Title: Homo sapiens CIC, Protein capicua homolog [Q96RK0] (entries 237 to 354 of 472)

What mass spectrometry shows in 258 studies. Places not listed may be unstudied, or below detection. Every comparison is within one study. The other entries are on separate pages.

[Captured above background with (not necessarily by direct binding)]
  streptavidin pull-downs of BioID fusions from human LNCaP cells | FOXA1-BioID vs GFP-BioID | 6x (n=3)
  streptavidin pull-downs of biotinylated proteins from human MRC-5/hTERT lung fibroblasts expressing TurboID fusions | IRF9-TurboID vs TurboID-GFP, both with IFN-α2 for 20 min | quantified only in IRF9 20 min (n=3)
  streptavidin pull-downs of biotinylated proteins from human MRC-5/hTERT lung fibroblasts expressing TurboID fusions | IRF9-TurboID vs TurboID-GFP, both with IFN-α2 for 120 min | quantified only in IRF9 120 min (n=3)
  anti-IgG, anti-CXXC1 and anti-SETD1 immunoprecipitations from human multiple myeloma cells | CXXC1 pull-down vs IgG control | quantified only in CXXC1 IP (n=4)
  neutravidin pull-downs of biotinylated proteins from human NB4 cells expressing BirA ligase | C/EBPα p42-BirA vs BirA alone | 3.3x (n=8)
  neutravidin pull-downs of biotinylated proteins from human NB4 cells expressing BirA ligase | C/EBPα p30-BirA vs BirA alone | 3.7x (n=4)
  streptavidin pull-downs from human U2OS cells expressing myc-BirA* constructs | myc-BirA*-TLE1 proximity labelling vs myc-BirA* alone | 4.3x (n=2)
  streptavidin pull-downs from human U2OS cells expressing myc-BirA* constructs | myc-BirA*-TLE3 proximity labelling vs myc-BirA* alone | 4x (n=2)

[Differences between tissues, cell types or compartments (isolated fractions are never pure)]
  Homo sapiens CD4+ T cells | nucleus vs cytosol, resting cells | 1.9x higher (n=3)
  Homo sapiens foreskin fibroblasts | nuclear vs cytoplasmic fraction, mock-infected | 3.5x higher (n=3)

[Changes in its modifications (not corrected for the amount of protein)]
  K2238 acetylation (Q96RK0): human HAP1 cells | MS-275 (3 µM, 6 h) vs untreated | 1.8x higher (n=3)
  K2238 acetylation (Q96RK0): human HAP1 cells | MS-275 (3 µM, 24 h) vs untreated | 2.3x higher (n=3)
  K2238 acetylation (Q96RK0): human HAP1 cells | HDAC3 knockout with catalytically inactive HDAC3 vs wild type | 1.5x higher (n=3)
  S1082 phosphorylation (Q96RK0): human 59M ovarian cancer cells | CT45 siRNA vs control siRNA, untreated | 1.8x lower (n=4)
  S1082 phosphorylation (Q96RK0): human 59M ovarian cancer cells | CT45 siRNA vs control siRNA, carboplatin | 2.1x lower (n=4)
  S1082 phosphorylation (Q96RK0): human BL-2 Burkitt lymphoma cells | 30 min anti-IgM stimulation vs unstimulated, both with DMSO solvent | 2.1x higher (n=2)
  S1082 phosphorylation (Q96RK0): human BT-474 cells | 10% serum (10 min) vs untreated | 1.7x higher (n=4)
  S1082 phosphorylation (Q96RK0): human DLD-1 cells | 10% serum (10 min) vs untreated | 1.5x higher (n=4)
  S1082 phosphorylation (Q96RK0): human NCI-H358 lung cancer cells | MRTX1257 (72 h) vs DMSO | 1.3x higher (n=4)
  S1082 phosphorylation (Q96RK0): human HaCaT cells | 10% serum (10 min) vs untreated | 4.9x higher (n=4)
  S1082 phosphorylation (Q96RK0): human Jurkat T cells | activation for 18 h vs unstimulated | 1.7x higher (n=3)
  S1082 phosphorylation (Q96RK0): human PANC-1 pancreatic carcinoma cells | vvDD-IL2 vaccinia virus infection vs mock | 1.4x higher (n=4)
  S1082 phosphorylation (Q96RK0): human RMS559 rhabdomyosarcoma cells (FGFR4 V550L) | LY2874455 (100 nM) vs FGF1 (100 ng/ml) | 4.5x lower (n=3)
  S1082 phosphorylation (Q96RK0): human RPE1 epithelial cells | DYRK1B-SFB overexpression (doxycycline, 36 h) vs DYRK1B control line | 1.5x higher (n=2)
  S1082 phosphorylation (Q96RK0): human skin-derived mast cells cultured from skin | SCF (30 min) vs untreated | 1.7x higher (n=3)
  S1082 phosphorylation (Q96RK0): human skin-derived mast cells cultured from foreskin tissue | SCF (30 min) vs untreated | 1.7x higher (n=3)
  S1082 phosphorylation (Q96RK0): human SW837 colorectal cancer cells | MRTX1257 (24 h) vs DMSO | 1.5x lower (n=4)
  S1082 phosphorylation (Q96RK0): human U251 glioblastoma cells | 10 µM L41 (72 h) vs untreated | 1.7x higher (n=4)
  S1082 phosphorylation (Q96RK0): human WM239a melanoma cells stably expressing BRAF V600E | trametinib (1 µM, 2 h) vs DMSO | 3.5x lower (n=4)
  S1186 phosphorylation (Q96RK0): human 59M ovarian cancer cells | CT45 siRNA vs control siRNA, carboplatin | quantified only in siCtrl carboplatin (n=4)
  S1186 phosphorylation (Q96RK0): human BL-2 Burkitt lymphoma cells | 30 min anti-IgM stimulation vs unstimulated, both with DMSO solvent | 4.5x higher (n=2)
  S1186 phosphorylation (Q96RK0): human BT-474 cells | 10% serum (10 min) vs untreated | 2.5x higher (n=4)
  S1186 phosphorylation (Q96RK0): human DLD-1 cells | 10% serum (10 min) vs untreated | 22x higher (n=4)
  S1186 phosphorylation (Q96RK0): human NCI-H358 lung cancer cells | MRTX1257 (24 h) vs DMSO | 1.7x lower (n=4)
  S1186 phosphorylation (Q96RK0): human OVCAR5 ovarian cancer cells | cisplatin for 24 h vs untreated, V5 control cells | 2.3x higher (n=4)
  S1186 phosphorylation (Q96RK0): human PANC-1 pancreatic carcinoma cells | vvDD-IL2 vaccinia virus infection vs mock | 1.5x higher (n=4)
  S1186 phosphorylation (Q96RK0): human SW837 colorectal cancer cells | MRTX1257 (24 h) vs DMSO | 1.6x lower (n=4)
  S1194 phosphorylation (Q96RK0): human BL-2 Burkitt lymphoma cells | 30 min anti-IgM stimulation vs unstimulated, both with DMSO solvent | 2.1x higher (n=2)
  S1210 phosphorylation (Q96RK0): human BL-2 Burkitt lymphoma cells | 30 min anti-IgM stimulation vs unstimulated, both with DMSO solvent | 1.8x higher (n=2)
  S1210 phosphorylation (Q96RK0): human cardiac myocytes (HCM) in culture | 10% serum (10 min) vs untreated | 2.3x lower (n=4)
  S1210 phosphorylation (Q96RK0): human HaCaT cells | 10% serum (10 min) vs untreated | 47x higher (n=4)
  S1210 phosphorylation (Q96RK0): human OVCAR5 ovarian cancer cells | cisplatin for 24 h vs untreated, V5-CT45 cells | 2.6x lower (n=4)
  S1210 phosphorylation (Q96RK0): human PANC-1 pancreatic carcinoma cells | vvDD-IL2 vaccinia virus infection vs mock | 1.5x higher (n=4)
  S1210 phosphorylation (Q96RK0): human pancreatic islets from an organ donor | semaglutide (100 nM) vs buffer with 10 mM glucose | 3.2x lower (n=4)
  S1242 phosphorylation (Q96RK0): human BL-2 Burkitt lymphoma cells | 30 min anti-IgM stimulation vs unstimulated, both with DMSO solvent | 3.8x higher (n=2)
  S1333 phosphorylation (Q96RK0): human HaCaT cells | 10% serum (10 min) vs untreated | 130x higher (n=4)
  S1333 phosphorylation (Q96RK0): human HepG2 cells | 10% serum (10 min) vs untreated | 450x higher (n=4)
  S1333 phosphorylation (Q96RK0): human ML-1 cells | 10% serum (10 min) vs untreated | 2x higher (n=4)
  S1340 phosphorylation (Q96RK0): human retinal pigment epithelial cells | USP7 inhibitor (2 h) vs untreated | 1.4x lower (n=3)
  S1340 phosphorylation (Q96RK0): human retinal pigment epithelial cells | USP7 inhibitor (4 h) vs untreated | 1.5x lower (n=2)
  S1340 phosphorylation (Q96RK0): human retinal pigment epithelial cells | okadaic acid vs untreated | 2.9x lower (n=3)
  S1340 phosphorylation (Q96RK0): human skin-derived mast cells cultured from skin | SCF (8 min) vs untreated | 3.7x higher (n=3)
  S1340 phosphorylation (Q96RK0): human skin-derived mast cells cultured from skin | SCF (30 min) vs untreated | 2x higher (n=3)
  S1340 phosphorylation (Q96RK0): human skin-derived mast cells cultured from foreskin tissue | SCF (8 min) vs untreated | 3.7x higher (n=3)
  S1340 phosphorylation (Q96RK0): human skin-derived mast cells cultured from foreskin tissue | SCF (30 min) vs untreated | 2x higher (n=3)
  S1345 phosphorylation (Q96RK0): human BL-2 Burkitt lymphoma cells | 30 min anti-IgM stimulation vs unstimulated, both with DMSO solvent | 8.5x lower (n=2)
  S1345 phosphorylation (Q96RK0): human retinal pigment epithelial cells | USP7 inhibitor (2 h) vs untreated | 1.3x lower (n=3)
  S1345 phosphorylation (Q96RK0): human retinal pigment epithelial cells | USP7 inhibitor (4 h) vs untreated | 1.5x lower (n=2)
  S1345 phosphorylation (Q96RK0): human retinal pigment epithelial cells | okadaic acid vs untreated | 2.8x lower (n=3)
  S1345 phosphorylation (Q96RK0): human skin-derived mast cells cultured from skin | SCF (8 min) vs untreated | 20x lower (n=3)
  S1345 phosphorylation (Q96RK0): human skin-derived mast cells cultured from foreskin tissue | SCF (8 min) vs untreated | 20x lower (n=3)
  S1345 phosphorylation (Q96RK0): human pluripotent stem cells differentiating into cerebral organoids | 4 days vs 0 min of differentiation | 1.5x higher (n=4)
  S1345 phosphorylation (Q96RK0): human U251 glioblastoma cells | 10 µM L41 (72 h) vs untreated | 1.8x higher (n=4)
  S1405 phosphorylation (Q96RK0): human BL-2 Burkitt lymphoma cells | 30 min anti-IgM stimulation vs unstimulated, both with DMSO solvent | 2.2x higher (n=2)
  S1405 phosphorylation (Q96RK0): human NCI-H358 lung cancer cells | MRTX1257 (72 h) vs DMSO | 1.3x higher (n=4)
  S1405 phosphorylation (Q96RK0): human Jurkat T cells | activation for 15 min vs unstimulated | 2.1x higher (n=3)
  S1405 phosphorylation (Q96RK0): human Jurkat T cells | activation for 6 h vs unstimulated | 1.6x higher (n=3)
  S1405 phosphorylation (Q96RK0): human Jurkat T cells | activation for 18 h vs unstimulated | 1.7x higher (n=3)
  S1405 phosphorylation (Q96RK0): human ML-1 cells | 10% serum (10 min) vs untreated | 1.9x higher (n=4)
  S1405 phosphorylation (Q96RK0): human retinal pigment epithelial cells | USP7 inhibitor (2 h) vs untreated | 1.5x higher (n=3)
  S1405 phosphorylation (Q96RK0): human retinal pigment epithelial cells | USP7 inhibitor (4 h) vs untreated | 1.5x higher (n=2)
  S1405 phosphorylation (Q96RK0): human RPE1 epithelial cells | DYRK1B-SFB overexpression (doxycycline, 36 h) vs DYRK1B control line | 2.1x higher (n=2)
  S1405 phosphorylation (Q96RK0): human RPE-1 retinal pigment epithelial cells | DYRK1A(WT)-SFB overexpression vs parental | 1.9x higher (n=4)
  S1405 phosphorylation (Q96RK0): human RPE-1 retinal pigment epithelial cells | kinase-dead DYRK1A(K188R)-SFB vs wild-type DYRK1A-SFB overexpression | 1.7x lower (n=4)
  S1514 phosphorylation (Q96RK0): human BT-474 cells | 10% serum (10 min) vs untreated | 4x higher (n=4)
  S1514 phosphorylation (Q96RK0): human DLD-1 cells | 10% serum (10 min) vs untreated | 4.9x higher (n=4)
  S1514 phosphorylation (Q96RK0): human HaCaT cells | 10% serum (10 min) vs untreated | 10x higher (n=4)
  S1514 phosphorylation (Q96RK0): human HepG2 cells | 10% serum (10 min) vs untreated | 4.3x higher (n=4)
  S1514 phosphorylation (Q96RK0): human MIA PaCa-2 cells | 10% serum (10 min) vs untreated | 1.7x higher (n=4)
  S1514 phosphorylation (Q96RK0): human ML-1 cells | 10% serum (10 min) vs untreated | 2.1x higher (n=4)
  S1514 phosphorylation (Q96RK0): human skin-derived mast cells cultured from skin | SCF (8 min) vs untreated | 6.1x higher (n=3)
  S1514 phosphorylation (Q96RK0): human skin-derived mast cells cultured from skin | SCF (30 min) vs untreated | 6.2x higher (n=3)
  S1514 phosphorylation (Q96RK0): human skin-derived mast cells cultured from foreskin tissue | SCF (8 min) vs untreated | 6.1x higher (n=3)
  S1514 phosphorylation (Q96RK0): human skin-derived mast cells cultured from foreskin tissue | SCF (30 min) vs untreated | 6.2x higher (n=3)
  S1514 phosphorylation (Q96RK0): human WM239a melanoma cells stably expressing BRAF V600E | trametinib (1 µM, 2 h) vs DMSO | 14x lower (n=4)
  S1609 phosphorylation (Q96RK0): human BL-2 Burkitt lymphoma cells | 30 min anti-IgM stimulation vs unstimulated, both with DMSO solvent | 2x higher (n=2)
  S1609 phosphorylation (Q96RK0): human NCI-H358 lung cancer cells | MRTX1257 (24 h) vs DMSO | 1.4x higher (n=4)
  S1609 phosphorylation (Q96RK0): human pluripotent stem cells differentiating into cerebral organoids | 8 days vs 0 min of differentiation | 1.4x lower (n=4)
  S1630 phosphorylation (Q96RK0): human BL-2 Burkitt lymphoma cells | 30 min anti-IgM stimulation vs unstimulated, both with DMSO solvent | 1.7x higher (n=2)
  S1630 phosphorylation (Q96RK0): human cardiac myocytes (HCM) in culture | 10% serum (10 min) vs untreated | 2.6x higher (n=4)
  S1630 phosphorylation (Q96RK0): human retinal pigment epithelial cells | USP7 inhibitor (2 h) vs untreated | 1.4x higher (n=3)
  S1630 phosphorylation (Q96RK0): human retinal pigment epithelial cells | USP7 inhibitor (4 h) vs untreated | 1.4x higher (n=2)
  S1630 phosphorylation (Q96RK0): human RPE1 epithelial cells | DYRK1B-SFB overexpression (doxycycline, 36 h) vs DYRK1B control line | 1.7x higher (n=2)
  S1635 phosphorylation (Q96RK0): human OVCAR-8 ovarian cancer cells | brigatinib (2.5 µM, 24 h) vs untreated | 1.6x higher (n=3)
  S1648 phosphorylation (Q96RK0): human BL-2 Burkitt lymphoma cells | 30 min anti-IgM stimulation vs unstimulated, both with DMSO solvent | 1.4x higher (n=2)
  S1648 phosphorylation (Q96RK0): human BT-474 cells | 10% serum (10 min) vs untreated | 2.3x higher (n=4)
  S1648 phosphorylation (Q96RK0): human cardiac myocytes (HCM) in culture | 10% serum (10 min) vs untreated | 3.1x higher (n=4)
  S1648 phosphorylation (Q96RK0): human DLD-1 cells | 10% serum (10 min) vs untreated | 4.7x higher (n=4)
  S1648 phosphorylation (Q96RK0): human HaCaT cells | 10% serum (10 min) vs untreated | 2.9x higher (n=4)
  S1648 phosphorylation (Q96RK0): human MCF-7 breast cancer cells | FGF4 (1 h) vs untreated | 4.3x higher (n=3)
  S1648 phosphorylation (Q96RK0): human MIA PaCa-2 cells | 10% serum (10 min) vs untreated | 3x higher (n=4)
  S1648 phosphorylation (Q96RK0): human ML-1 cells | 10% serum (10 min) vs untreated | 4.3x higher (n=4)
  S1648 phosphorylation (Q96RK0): human PANC-1 pancreatic carcinoma cells | vvDD-IL2 vaccinia virus infection vs mock | 1.5x higher (n=4)
  S1648 phosphorylation (Q96RK0): human skin-derived mast cells cultured from skin | SCF (8 min) vs untreated | 7x higher (n=3)
  S1648 phosphorylation (Q96RK0): human skin-derived mast cells cultured from skin | SCF (30 min) vs untreated | 6x higher (n=3)
  S1648 phosphorylation (Q96RK0): human skin-derived mast cells cultured from foreskin tissue | SCF (8 min) vs untreated | 7x higher (n=3)
  S1648 phosphorylation (Q96RK0): human skin-derived mast cells cultured from foreskin tissue | SCF (30 min) vs untreated | 6x higher (n=3)
  S1648 phosphorylation (Q96RK0): human pluripotent stem cells differentiating into cerebral organoids | 8 days vs 0 min of differentiation | 1.3x lower (n=4)
  S1803 phosphorylation (Q96RK0): human PANC-1 pancreatic carcinoma cells | vvDD-IL2 vaccinia virus infection vs mock | 1.9x lower (n=4)
  S1811 phosphorylation (Q96RK0): human BT-474 cells | 10% serum (10 min) vs untreated | 2x lower (n=4)
  S1811 phosphorylation (Q96RK0): human SU-DHL-4 cells | additional 10% serum (10 min) vs untreated | 2.3x lower (n=4)
  S1813 phosphorylation (Q96RK0): human 59M ovarian cancer cells | CT45 siRNA vs control siRNA, untreated | 3.2x lower (n=4)
  S1813 phosphorylation (Q96RK0): human RPE1 epithelial cells | DYRK1B-SFB overexpression (doxycycline, 36 h) vs DYRK1B control line | 1.3x higher (n=2)
  S1813 phosphorylation (Q96RK0): human U251 glioblastoma cells | 10 µM L41 (72 h) vs untreated | 1.6x higher (n=4)
  S1855 phosphorylation (Q96RK0): human BL-2 Burkitt lymphoma cells | 30 min anti-IgM stimulation vs unstimulated, both with DMSO solvent | 1.6x higher (n=2)
  S1855 phosphorylation (Q96RK0): human BT-474 cells | 10% serum (10 min) vs untreated | 14x higher (n=4)
  S1855 phosphorylation (Q96RK0): human cardiac myocytes (HCM) in culture | 10% serum (10 min) vs untreated | 18x higher (n=4)
  S1855 phosphorylation (Q96RK0): human DLD-1 cells | 10% serum (10 min) vs untreated | 15x higher (n=4)